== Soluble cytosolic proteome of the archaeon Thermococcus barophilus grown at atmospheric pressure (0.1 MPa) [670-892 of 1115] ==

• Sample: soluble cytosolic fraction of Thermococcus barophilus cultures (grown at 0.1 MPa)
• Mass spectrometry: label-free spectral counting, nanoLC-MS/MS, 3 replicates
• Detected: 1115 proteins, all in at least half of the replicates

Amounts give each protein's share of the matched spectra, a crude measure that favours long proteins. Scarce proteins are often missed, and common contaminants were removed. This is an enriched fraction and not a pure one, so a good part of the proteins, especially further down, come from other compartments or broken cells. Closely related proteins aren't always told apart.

rank	gene_name	description	share (ppm)
670	truB	Probable tRNA pseudouridine synthase B	380
671	TERMP_00266	Metallophosphoesterase	380
672	TERMP_01556	Pyruvate:ferredoxin oxidoreductase delta subunit	380
673	TERMP_01896	TIGR04076 family protein	380
674	TERMP_01072	Uncharacterized protein	380
675	taw3	tRNA(Phe) 7-((3-amino-3-carboxypropyl)-4-demethylwyosine(37)-N(4))-methyltransferase	380
676	rps3ae	30S ribosomal protein S3Ae	380
677	TERMP_00986	Uncharacterized protein	380
678	TERMP_00228	Sarcosine oxidase alpha subunit	380
679	TERMP_00232	Lipoprotein	380
680	TERMP_00709	UPF0212 protein TERMP_00709	380
681	thiL	Thiamine-monophosphate kinase	380
682	TERMP_01430	NurA domain-containing protein	350
683	TERMP_01798	Acetate--CoA ligase (ADP-forming)	350
684	TERMP_00701	7,8 dihydropteroate synthase (Methanopterin)	350
685	TERMP_00581	Uncharacterized protein	350
686	TERMP_01587	UPF0310 protein TERMP_01587	350
687	TERMP_00875	Dihydrodipicolinate synthase	350
688	TERMP_01311	DUF356 domain-containing protein	350
689	TERMP_01795	Oxidoreductase	350
690	TERMP_01605	(R)-2-hydroxyacid dehydrogenase	350
691	TERMP_01792	Archaeosine tRNA-ribosyltransferase	350
692	TERMP_00518	Succinyl-diaminopimelate desuccinylase	350
693	tfb	Transcription initiation factor IIB	350
694	TERMP_00939	DUF366 domain-containing protein	350
695	TERMP_00175	Uncharacterized protein	350
696	rpl29	50S ribosomal protein L29	350
697	TERMP_01891	N6-adenine-specific RNA methylase	350
698	TERMP_00582	DUF835 domain-containing protein	350
699	TERMP_00974	Putative polyferredoxin	350
700	TERMP_00292	Uncharacterized protein	350
701	TERMP_00595	ABC transporter permease	350
702	TERMP_00890	Helix-turn-helix type 11 domain-containing protein	350
703	rps27e	30S ribosomal protein S27e	350
704	TERMP_01999	Anaerobic ribonucleoside-triphosphate reductase	350
705	TERMP_00044	Uncharacterized protein	350
706	TERMP_00010	Glycosidase	350
707	TERMP_00305	Rubrerythrin domain-containing protein	350
708	TERMP_00322	Adenylate cyclase	350
709	rpl18e	50S ribosomal protein L18e	350
710	dtdA	D-aminoacyl-tRNA deacylase	350
711	TERMP_00541	Glutamate synthase (NADPH), small chain	350
712	priL	DNA primase large subunit PriL	350
713	hcp	Hydroxylamine reductase	350
714	TERMP_00859	PH adaptation potassium efflux system protein	350
715	TERMP_00003	Glucose-6-phosphate isomerase	350
716	TERMP_02183	NMD3 domain-containing protein	350
717	rpl22	50S ribosomal protein L22	350
718	TERMP_02168	Proteasome subunit beta	350
719	TERMP_01559	Ketoisovalerate oxidoreductase VorD-like subunit	350
720	TERMP_01093	ATPase	320
721	pgk	Phosphoglycerate kinase	320
722	polC	DNA polymerase II large subunit	320
723	TERMP_01927	Oxidoreductase	320
724	TERMP_01867	Piwi domain-containing protein	320
725	TERMP_01713	Histone acetyltransferase	320
726	TERMP_01086	UDP-glucose 4-epimerase	320
727	rpl19e	50S ribosomal protein L19e	320
728	TERMP_02084	dTDP-4-dehydrorhamnose 3,5-epimerase	320
729	TERMP_01729	2-(3-amino-3-carboxypropyl)histidine synthase	320
730	purE	N5-carboxyaminoimidazole ribonucleotide mutase	320
731	TERMP_00720	Molybdenum cofactor biosynthesis protein	320
732	TERMP_01666	LSU methyltransferase	320
733	top6B	Type 2 DNA topoisomerase 6 subunit B	320
734	TERMP_00944	Phosphate regulatory protein	320
735	TERMP_00907	Uncharacterized protein	320
736	TERMP_00329	PduO-like Cob(I)alamin adenosyltransferase	310
737	TERMP_00563	Uncharacterized protein	310
738	hisF	Imidazole glycerol phosphate synthase subunit HisF	310
739	TERMP_00669	Methyltransferase	310
740	TERMP_01524	Uncharacterized protein	310
741	TERMP_00764	Uncharacterized protein	310
742	TERMP_02194	ATP-NAD kinase	310
743	TERMP_01781	Predicted nucleic acid-binding protein	310
744	TERMP_00455	Protein TERMP_00455	310
745	TERMP_00064	Nitroreductase	310
746	TERMP_01081	Lysophospholipase	310
747	TERMP_01489	Membrane bound hydrogenase NiFe-hydrogenase small subunit	310
748	TERMP_00491	KaiC-like domain-containing protein	310
749	TERMP_01297	KaiC-like domain-containing protein	310
750	TERMP_00328	Aspartate racemase	310
751	TERMP_00858	NADH-ubiquinone oxidoreductase chain M	310
752	TERMP_01910	Ribokinase	310
753	TERMP_02110	Antitoxin	310
754	TERMP_00863	Putative Na(+) H(+) antiporter subunit G	310
755	TERMP_00155	RNA-binding protein	310
756	TERMP_02151	Uncharacterized protein	310
757	rpo11	DNA-directed RNA polymerase subunit Rpo11	310
758	TERMP_00360	DNA protection during starvation protein	310
759	TERMP_01714	Nif3-like dinuclear metal center hexameric protein	310
760	speH	S-adenosylmethionine decarboxylase proenzyme	310
761	eif6	Translation initiation factor 6	310
762	TERMP_01372	CGP-CTERM sorting domain-containing protein	310
763	TERMP_01806	Water stress and hypersensitive response domain-containing protein	310
764	rps15	30S ribosomal protein S15	280
765	TERMP_01245	N-acetyltransferase GNAT family	280
766	TERMP_01551	DUF2110 family protein	280
767	TERMP_00905	Periplasmic serine protease	280
768	cca	CCA-adding enzyme	280
769	proC	Pyrroline-5-carboxylate reductase	280
770	TERMP_00795	Zinc-dependent hydrolase-glyoxylase II	280
771	TERMP_00447	Heavy-metal chelation domain-containing protein	280
772	TERMP_00802	KaiC-like domain-containing protein	280
773	TERMP_02089	dTDP-4-dehydrorhamnose reductase	280
774	TERMP_02164	Transporter	280
775	TERMP_01012	PPC domain-containing protein	280
776	TERMP_01431	Thiamine-phosphate pyrophosphorylase	280
777	hisG	ATP phosphoribosyltransferase	280
778	TERMP_01962	Type-4 uracil-DNA glycosylase	280
779	TERMP_02154	ATPase_2 domain-containing protein	280
780	TERMP_01513	Dipeptide transport ATP-binding DppF-like protein	280
781	TERMP_01646	Transmembrane protein	280
782	TERMP_01799	Flavin_Reduct domain-containing protein	280
783	TERMP_00038	Agmatinase	280
784	TERMP_00967	Alpha-galactosidase/6-phospho-beta-glucosidase	280
785	nep1	Ribosomal RNA small subunit methyltransferase Nep1	280
786	thiI	Probable tRNA sulfurtransferase	280
787	TERMP_01650	HIT domain-containing protein	280
788	TERMP_01510	UPF0200 protein TERMP_01510	280
789	TERMP_01965	DUF3213 domain-containing protein	280
790	TERMP_01491	Membrane bound hydrogenase MbhH-like subunit	280
791	TERMP_01885	DUF211 domain-containing protein	280
792	TERMP_00655	Ferredoxin	280
793	TERMP_02027	Uncharacterized protein	280
794	TERMP_00172	HEPN domain-containing protein	280
795	TERMP_00225	HEPN domain-containing protein	280
796	rpl34e	50S ribosomal protein L34e	280
797	TERMP_01234	ABC transporter ATP-binding protein	280
798	secF	Protein-export membrane protein SecF	280
799	TERMP_00446	Glutamine amidotransferase type-2 domain-containing protein	280
800	TERMP_01889	Fumarylacetoacetate hydrolase family protein	280
801	TERMP_00083	Methylmalonyl-CoA decarboxylase, beta chain	280
802	TERMP_00610	2-oxoglutarate oxidoreductase, delta subunit	280
803	purS	Phosphoribosylformylglycinamidine synthase subunit PurS	280
804	TERMP_02059	DHH domain-containing protein	280
805	rpl31e	50S ribosomal protein L31e	280
806	TERMP_02170	Threonine synthase	280
807	TERMP_01789	SAM-dependent RNA methyltransferase	280
808	TERMP_01418	Fe-S cluster assembly SufB-like protein	280
809	TERMP_01610	Uncharacterized protein	280
810	TERMP_00551	Diphthami_syn_2 domain-containing protein	280
811	pyrI	Aspartate carbamoyltransferase regulatory chain	280
812	TERMP_01411	Alkyl hydroperoxide reductase C	280
813	TERMP_01784	TRP-repeat-containing protein	280
814	TERMP_00985	PspC domain-containing protein	280
815	TERMP_00678	HAD family hydrolase	280
816	rpl32e	50S ribosomal protein L32e	280
817	TERMP_01812	Molybdopterin synthase sulfur carrier subunit	280
818	TERMP_00755	Uncharacterized protein	280
819	hisA	1-(5-phosphoribosyl)-5-[(5-phosphoribosylamino)methylideneamino] imidazole-4-carboxamide isomerase	280
820	TERMP_01262	KaiC-like domain-containing protein	250
821	thyX	Flavin-dependent thymidylate synthase	250
822	TERMP_00954	Dolichol-phosphate mannose synthase	250
823	TERMP_01485	Fe-hydrogenase subunit beta	250
824	TERMP_00812	D-glycerate transporter	250
825	hel308	ATP-dependent DNA helicase Hel308	250
826	uppS	Tritrans,polycis-undecaprenyl-diphosphate synthase (geranylgeranyl-diphosphate specific)	250
827	TERMP_01501	tRNA-t(6)A37 methylthiotransferase	250
828	TERMP_00880	XACb0070 ribbon-helix-helix domain-containing protein	250
829	TERMP_00973	Proline dehydrogenase	250
830	TERMP_01395	Chromosome assembly protein	250
831	TERMP_01754	Molybdenum cofactor guanylyltransferase	250
832	TERMP_02062	Adenylyl-sulfate kinase	250
833	TERMP_01366	Cytochrome F420 hydrogenase maturation protease	250
834	rpl35ae	50S ribosomal protein L35Ae	250
835	TERMP_00902	Transcriptional regulator	250
836	TERMP_00699	N-acetylglucosamine-1-phosphate uridyltransferase	250
837	TERMP_01000	Transcription regulator	250
838	TERMP_00326	Putative leucyl aminopeptidase	250
839	TERMP_00255	ARMT1-like_dom domain-containing protein	250
840	TERMP_01933	Choline-sulfatase	250
841	cobQ	Probable cobyric acid synthase	250
842	TERMP_01985	Nucleotidyltransferase	250
843	TERMP_01644	DUF4152 domain-containing protein	250
844	TERMP_01250	UbiE/COQ5 methyltransferase	240
845	TERMP_01548	Daunorubicin resistance ATP-binding drrA-like protein	240
846	TERMP_00076	Phosphoesterase	240
847	TERMP_00086	ASCH domain-containing protein	240
848	TERMP_01064	Septum site-determining MinD-like protein	240
849	TERMP_00315	FeoA domain-containing protein	240
850	TERMP_01527	Regulator of amino acid metabolism, contains ACT domain protein	240
851	TERMP_00731	ABC transmembrane type-1 domain-containing protein	240
852	TERMP_00474	Uncharacterized protein	240
853	TERMP_00745	Phosphoglycolate phosphatase	240
854	TERMP_01408	DUF302 domain-containing protein	240
855	TERMP_00356	FeS_assembly_P domain-containing protein	240
856	TERMP_00572	Putative adenylate kinase	240
857	TERMP_00834	Uncharacterized protein	240
858	TERMP_01549	Uncharacterized protein	240
859	TERMP_01111	PRC domain-containing protein	240
860	TERMP_01378	Transcription regulator Lrp/AsnC family	240
861	hisD	Histidinol dehydrogenase	240
862	dapA	4-hydroxy-tetrahydrodipicolinate synthase	240
863	TERMP_00359	Rubrerythrin domain-containing protein	240
864	TERMP_00236	Uncharacterized protein	240
865	TERMP_00212	Amino acid permease	240
866	rpl39e	50S ribosomal protein L39e	240
867	TERMP_02047	Zn-ribbon RNA-binding protein	240
868	TERMP_00683	Putative nickel-responsive regulator	240
869	TERMP_00656	Archaeal heat shock regulator	240
870	TERMP_02162	Alpha-glucosidase	240
871	TERMP_01469	Rubrerythrin-like protein	240
872	TERMP_01025	Uncharacterized protein	240
873	TERMP_00515	S_layer_C domain-containing protein	240
874	TERMP_01507	ABC transmembrane type-2 domain-containing protein	210
875	TERMP_00543	L-threonine 3,O-phosphate decarboxylase	210
876	TERMP_01825	SPASM domain-containing protein	210
877	top6A	Type 2 DNA topoisomerase 6 subunit A	210
878	TERMP_01521	tRNA (Adenine57/58-N1)-methyltransferase	210
879	TERMP_00181	Nucleic acid-binding protein	210
880	TERMP_00312	HypE-like hydrogenase expression/formation protein	210
881	TERMP_00885	Glycosyl transferase family 2	210
882	TERMP_01611	L-fuculose phosphate aldolase	210
883	purM	Phosphoribosylformylglycinamidine cyclo-ligase	210
884	kae1	tRNA N6-adenosine threonylcarbamoyltransferase	210
885	TERMP_01785	DUF531 domain-containing protein	210
886	TERMP_01231	Nicotinamide-nucleotide adenylyltransferase	210
887	TERMP_01677	UPF0216 protein TERMP_01677	210
888	TERMP_01309	N-acetyltransferase domain-containing protein	210
889	TERMP_01566	tRNA:Cm32/Um32 methyltransferase	210
890	TERMP_00794	TsaA-like domain-containing protein	210
891	TERMP_01830	Transcriptional regulator, AsnC family	210
892	TERMP_00365	DNA topoisomerase VI, subunit B	210